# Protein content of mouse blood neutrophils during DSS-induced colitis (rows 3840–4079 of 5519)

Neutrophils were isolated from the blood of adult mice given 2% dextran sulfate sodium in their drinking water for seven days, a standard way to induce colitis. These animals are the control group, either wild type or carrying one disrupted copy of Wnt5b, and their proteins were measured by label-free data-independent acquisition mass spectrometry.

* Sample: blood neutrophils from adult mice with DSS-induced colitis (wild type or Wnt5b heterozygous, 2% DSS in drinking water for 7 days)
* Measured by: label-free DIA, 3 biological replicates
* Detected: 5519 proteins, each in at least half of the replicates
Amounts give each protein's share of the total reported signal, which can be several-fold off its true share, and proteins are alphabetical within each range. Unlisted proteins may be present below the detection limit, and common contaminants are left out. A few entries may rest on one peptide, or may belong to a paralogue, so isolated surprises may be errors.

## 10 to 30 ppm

| Gene | Protein |
| --- | --- |
| Cog1 | Conserved oligomeric Golgi complex subunit 1 |
| Ctu2 | Cytoplasmic tRNA 2-thiolation protein 2 |
| Dcakd | Dephospho-CoA kinase domain-containing protein |
| Dcxr | L-xylulose reductase |
| Galnt2 | Polypeptide N-acetylgalactosaminyltransferase 2 |
| Hgf | Hepatocyte growth factor |
| Klf13 | Krueppel-like factor 13 |
| Lin28a | Protein lin-28 homolog A |
| Pyhin1 | Pyrin and HIN domain-containing protein 1 |
| Rabgap1 | Rab GTPase-activating protein 1 |
| Rbm5 | RNA-binding protein 5 |
| Rchy1 | RING finger and CHY zinc finger domain-containing protein 1 |
| Znf281 | Zinc finger protein 281 |
| Znf326 | DBIRD complex subunit ZNF326 |

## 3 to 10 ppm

| Gene | Protein name |
| --- | --- |
| Acss3 | Acyl-CoA synthetase short-chain family member 3, mitochondrial |
| Alkbh5 | RNA demethylase ALKBH5 |
| Anapc1 | Anaphase-promoting complex subunit 1 |
| Anapc4 | Anaphase-promoting complex subunit 4 |
| Ankrd17 | Ankyrin repeat domain-containing protein 17 |
| Ankzf1 | tRNA endonuclease ANKZF1 |
| Arf2 | ADP-ribosylation factor 2 |
| Armc6 | Armadillo repeat-containing protein 6 |
| Armh3 | Armadillo-like helical domain-containing protein 3 |
| Ascc3 | Activating signal cointegrator 1 complex subunit 3 |
| B4galt3 | Beta-1,4-galactosyltransferase 3 |
| Bcr | Breakpoint cluster region protein |
| Bloc1s3 | Biogenesis of lysosome-related organelles complex 1 subunit 3 |
| Bloc1s4 | Biogenesis of lysosome-related organelles complex 1 subunit 4 |
| Bnip3l | BCL2/adenovirus E1B 19 kDa protein-interacting protein 3-like |
| Bod1l | Biorientation of chromosomes in cell division protein 1-like 1 |
| Borcs8 | BLOC-1-related complex subunit 8 |
| Brd2 | Bromodomain-containing protein 2 |
| Brd7 | Bromodomain-containing protein 7 |
| Bsdc1 | BSD domain-containing protein 1 |
| Cbll1 | E3 ubiquitin-protein ligase Hakai |
| Ccdc125 | Coiled-coil domain-containing protein 125 |
| Ccdc6 | Coiled-coil domain-containing protein 6 |
| Cd300a | CMRF35-like molecule 8 |
| Cdc26 | Anaphase-promoting complex subunit CDC26 |
| Cdc37l1 | Hsp90 co-chaperone Cdc37-like 1 |
| Cdk13 | Cyclin-dependent kinase 13 |
| Cdk19 | Cyclin-dependent kinase 19 |
| Cdk5rap3 | CDK5 regulatory subunit-associated protein 3 |
| Cenpp | Centromere protein P |
| Cfap20 | Cilia- and flagella-associated protein 20 |
| Cfh | Complement factor H |
| Cgas | Cyclic GMP-AMP synthase |
| Chit1 | Chitotriosidase-1 |
| Clec2d | C-type lectin domain family 2 member D |
| Clec4d | C-type lectin domain family 4 member D |
| Cnp | 2',3'-cyclic-nucleotide 3'-phosphodiesterase |
| Commd5 | COMM domain-containing protein 5 |
| Commd9 | COMM domain-containing protein 9 |
| Cpox | Oxygen-dependent coproporphyrinogen-III oxidase, mitochondrial |
| Crat | Carnitine O-acetyltransferase |
| Csnk1d | Casein kinase I isoform delta |
| Csnk1e | Casein kinase I isoform epsilon |
| Csnk1g1 | Casein kinase I isoform gamma-1 |
| Ctse | Cathepsin E |
| Ctu1 | Cytoplasmic tRNA 2-thiolation protein 1 |
| Cxxc1 | CXXC-type zinc finger protein 1 |
| Cyhr1 | Cysteine and histidine-rich protein 1 |
| Dbr1 | Lariat debranching enzyme |
| Dctpp1 | dCTP pyrophosphatase 1 |
| Dhx36 | ATP-dependent DNA/RNA helicase DHX36 |
| Dnajb6 | DnaJ homolog subfamily B member 6 |
| Dnph1 | 5-hydroxymethyl-dUMP N-hydrolase |
| Dnttip1 | Deoxynucleotidyltransferase terminal-interacting protein 1 |
| Dpp7 | Dipeptidyl peptidase 2 |
| Dym | Dymeclin |
| Eif2b1 | Translation initiation factor eIF2B subunit alpha |
| Eif2d | Eukaryotic translation initiation factor 2D |
| Elac2 | Zinc phosphodiesterase ELAC protein 2 |
| Elovl5 | Very long chain fatty acid elongase 5 |
| Epb41l2 | Band 4.1-like protein 2 |
| Ercc6l | DNA excision repair protein ERCC-6-like |
| Ergic1 | Endoplasmic reticulum-Golgi intermediate compartment protein 1 |
| Eri3 | ERI1 exoribonuclease 3 |
| Erlec1 | Endoplasmic reticulum lectin 1 |
| Ero1b | ERO1-like protein beta |
| Ezh2 | Histone-lysine N-methyltransferase EZH2 |
| Fam3a | Protein FAM3A |
| Fech | Ferrochelatase, mitochondrial |
| Fgfr3 | Fibroblast growth factor receptor 3 |
| Fsip2 | Fibrous sheath-interacting protein 2 |
| Fxn | Frataxin, mitochondrial |
| Gabpb2 | GA-binding protein subunit beta-2 |
| Gbp3 | Guanylate-binding protein 3 |
| Gc | Vitamin D-binding protein |
| Gigyf1 | GRB10-interacting GYF protein 1 |
| Gmeb1 | Glucocorticoid modulatory element-binding protein 1 |
| Gopc | Golgi-associated PDZ and coiled-coil motif-containing protein |
| Gstm5 | Glutathione S-transferase Mu 5 |
| Hacd3 | Very-long-chain (3R)-3-hydroxyacyl-CoA dehydratase 3 |
| Hbp1 | HMG box-containing protein 1 |
| Hdac3 | Histone deacetylase 3 |
| Hspa1b/Hspa1a | Heat shock 70 kDa protein 1B |
| Icam2 | Intercellular adhesion molecule 2 |
| Idua | Alpha-L-iduronidase |
| Ikbke | Inhibitor of nuclear factor kappa-B kinase subunit epsilon |
| Il3ra | Interleukin-3 receptor subunit alpha |
| Inpp5k | Inositol polyphosphate 5-phosphatase K |
| Isoc2a | Isochorismatase domain-containing protein 2A |
| Itga6 | Integrin alpha-6 |
| Itgb1bp1 | Integrin beta-1-binding protein 1 |
| Iws1 | Protein IWS1 homolog |
| Jak3 | Tyrosine-protein kinase JAK3 |
| Jund | Transcription factor JunD |
| Keap1 | Kelch-like ECH-associated protein 1 |
| Kgd4 | Alpha-ketoglutarate dehydrogenase component 4 |
| Kif3b | Kinesin-like protein KIF3B |
| Kifbp | KIF-binding protein |
| Klc1 | Kinesin light chain 1 |
| Klra2 | Killer cell lectin-like receptor 2 |
| Leng8 | Leukocyte receptor cluster member 8 homolog |
| Leo1 | RNA polymerase-associated protein LEO1 |
| Lgals3bp | Galectin-3-binding protein |
| Limk2 | LIM domain kinase 2 |
| Lin54 | Protein lin-54 homolog |
| Lrpprc | Leucine-rich PPR motif-containing protein, mitochondrial |
| Ly6e | Lymphocyte antigen 6E |
| Mast3 | Microtubule-associated serine/threonine-protein kinase 3 |
| Mblac1 | Metallo-beta-lactamase domain-containing protein 1 |
| Med1 | Mediator of RNA polymerase II transcription subunit 1 |
| Med17 | Mediator of RNA polymerase II transcription subunit 17 |
| Mfn2 | Mitofusin-2 |
| Mplkip | M-phase-specific PLK1-interacting protein |
| Mrps30 | Large ribosomal subunit protein mL65 |
| Mthfs | 5-formyltetrahydrofolate cyclo-ligase |
| Mtss1 | Protein MTSS 1 |
| Mug1 | Murinoglobulin-1 |
| Mvb12b | Multivesicular body subunit 12B |
| Mycbp2 | E3 ubiquitin-protein ligase MYCBP2 |
| Naa30 | N-alpha-acetyltransferase 30 |
| Nabp2 | SOSS complex subunit B1 |
| Nat10 | RNA cytidine acetyltransferase |
| Ndufaf2 | NADH dehydrogenase [ubiquinone] 1 alpha subcomplex assembly factor 2 |
| Nfe2 | Transcription factor NF-E2 45 kDa subunit |
| Nfs1 | Cysteine desulfurase |
| Nfya | Nuclear transcription factor Y subunit alpha |
| Nhlrc3 | NHL repeat-containing protein 3 |
| Nr2c2 | Nuclear receptor subfamily 2 group C member 2 |
| Nudt16l1 | Tudor-interacting repair regulator protein |
| Nudt7 | Peroxisomal coenzyme A diphosphatase NUDT7 |
| Ogfrl1 | Opioid growth factor receptor-like protein 1 |
| Orai1 | Calcium release-activated calcium channel protein 1 |
| Otud4 | OTU domain-containing protein 4 |
| Otulin | Ubiquitin thioesterase otulin |
| P03987 | Ig gamma-3 chain C region |
| Pafah1b3 | Platelet-activating factor acetylhydrolase IB subunit alpha1 |
| Pagr1a | PAXIP1-associated glutamate-rich protein 1A |
| Pank4 | 4'-phosphopantetheine phosphatase |
| Pask | PAS domain-containing serine/threonine-protein kinase |
| Pdia5 | Protein disulfide-isomerase A5 |
| Pgs1 | CDP-diacylglycerol--glycerol-3-phosphate 3-phosphatidyltransferase, mitochondrial |
| Phf20l1 | PHD finger protein 20-like protein 1 |
| Phyh | Phytanoyl-CoA dioxygenase, peroxisomal |
| Pip4p1 | Type 1 phosphatidylinositol 4,5-bisphosphate 4-phosphatase |
| Pip5k1a | Phosphatidylinositol 4-phosphate 5-kinase type-1 alpha |
| Plekhm1 | Pleckstrin homology domain-containing family M member 1 |
| Ppa2 | Inorganic pyrophosphatase 2, mitochondrial |
| Ppil3 | Peptidyl-prolyl cis-trans isomerase-like 3 |
| Ppp1r10 | Serine/threonine-protein phosphatase 1 regulatory subunit 10 |
| Ppp2r2d | Serine/threonine-protein phosphatase 2A 55 kDa regulatory subunit B delta isoform |
| Prmt6 | Protein arginine N-methyltransferase 6 |
| Pros1 | Vitamin K-dependent protein S |
| Ptpn23 | Tyrosine-protein phosphatase non-receptor type 23 |
| Pum3 | Pumilio homolog 3 |
| Q3UE31 | Uncharacterized protein KIAA0930 homolog |
| Ralgapa1 | Ral GTPase-activating protein subunit alpha-1 |
| Rbl2 | Retinoblastoma-like protein 2 |
| Rbm4 | RNA-binding protein 4 |
| Rell1 | RELT-like protein 1 |
| Rmnd5a | E3 ubiquitin-protein ligase RMND5A |
| Rnf115 | E3 ubiquitin-protein ligase RNF115 |
| Rnf169 | E3 ubiquitin-protein ligase RNF169 |
| Rprd2 | Regulation of nuclear pre-mRNA domain-containing protein 2 |
| Rtf2 | Replication termination factor 2 |
| Rybp | RING1 and YY1-binding protein |
| Satb1 | DNA-binding protein SATB1 |
| Scfd2 | Sec1 family domain-containing protein 2 |
| Scrn3 | Secernin-3 |
| Selenos | Selenoprotein S |
| Sema4d | Semaphorin-4D |
| Senp1 | Sentrin-specific protease 1 |
| Senp7 | Sentrin-specific protease 7 |
| Serhl | Serine hydrolase-like protein |
| Sgk3 | Serine/threonine-protein kinase Sgk3 |
| Shkbp1 | SH3KBP1-binding protein 1 |
| Sik3 | Serine/threonine-protein kinase SIK3 |
| Slc14a1 | Urea transporter 1 |
| Slc9a1 | Sodium/hydrogen exchanger 1 |
| Smpd4 | Sphingomyelin phosphodiesterase 4 |
| Snrnp27 | U4/U6.U5 small nuclear ribonucleoprotein 27 kDa protein |
| Spast | Spastin |
| Spata16 | Spermatogenesis-associated protein 16 |
| Srbd1 | S1 RNA-binding domain-containing protein 1 |
| Srek1 | Splicing regulatory glutamine/lysine-rich protein 1 |
| Stard7 | StAR-related lipid transfer protein 7, mitochondrial |
| Stk16 | Serine/threonine-protein kinase 16 |
| Stx18 | Syntaxin-18 |
| Stx2 | Syntaxin-2 |
| Sun1 | SUN domain-containing protein 1 |
| Supt7l | STAGA complex 65 subunit gamma |
| Synrg | Synergin gamma |
| Tbc1d23 | TBC1 domain family member 23 |
| Tbce | Tubulin-specific chaperone E |
| Tbl1x | F-box-like/WD repeat-containing protein TBL1X |
| Tdp1 | Tyrosyl-DNA phosphodiesterase 1 |
| Tdrd7 | Tudor domain-containing protein 7 |
| Terf2 | Telomeric repeat-binding factor 2 |
| Tigd2 | Tigger transposable element-derived protein 2 |
| Timm17b | Mitochondrial import inner membrane translocase subunit Tim17-B |
| Tlr13 | Toll-like receptor 13 |
| Tmem38b | Trimeric intracellular cation channel type B |
| Tmem40 | Transmembrane protein 40 |
| Tox4 | TOX high mobility group box family member 4 |
| Traf2 | TNF receptor-associated factor 2 |
| Tram1 | Translocating chain-associated membrane protein 1 |
| Trim16 | Tripartite motif-containing protein 16 |
| Trmt6 | tRNA (adenine(58)-N(1))-methyltransferase non-catalytic subunit TRM6 |
| Trpv2 | Transient receptor potential cation channel subfamily V member 2 |
| Tsc2 | Tuberin |
| Ttc1 | Tetratricopeptide repeat protein 1 |
| Txnip | Thioredoxin-interacting protein |
| Ubl7 | Ubiquitin-like protein 7 |
| Vps13c | Intermembrane lipid transfer protein VPS13C |
| Vps37c | Vacuolar protein sorting-associated protein 37C |
| Vps72 | Vacuolar protein sorting-associated protein 72 homolog |
| Washc4 | WASH complex subunit 4 |
| Wls | Protein wntless homolog |
| Yeats4 | YEATS domain-containing protein 4 |
| Yif1b | Protein YIF1B |
| Ythdf2 | YTH domain-containing family protein 2 |
| Zbp1 | Z-DNA-binding protein 1 |
| Zfyve19 | Abscission/NoCut checkpoint regulator |
| Zmynd11 | Zinc finger MYND domain-containing protein 11 |
| Znf148 | Zinc finger protein 148 |
| Znf652 | Zinc finger protein 652 |
| Znrf2 | E3 ubiquitin-protein ligase ZNRF2 |